Title: putative dihydroorotase (A0A131XVM5), Ixodes ricinus

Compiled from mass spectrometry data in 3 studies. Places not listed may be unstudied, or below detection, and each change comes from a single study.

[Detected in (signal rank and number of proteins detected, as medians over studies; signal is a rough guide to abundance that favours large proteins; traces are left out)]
- midgut | no. 170 of 800 (3 studies, 81 to 170)

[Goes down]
- midgut of adult female Ixodes ricinus ticks | 1 day of feeding vs unfed | 2.2× (n=3)
- midgut of adult female Ixodes ricinus ticks | 3 days of feeding vs unfed | 3.5× (n=3)
- midgut of adult female Ixodes ricinus ticks | 5 days of feeding vs unfed | 5.7× (n=3)
- midgut of adult female Ixodes ricinus ticks | 11 days after detachment vs unfed | 18× (n=3)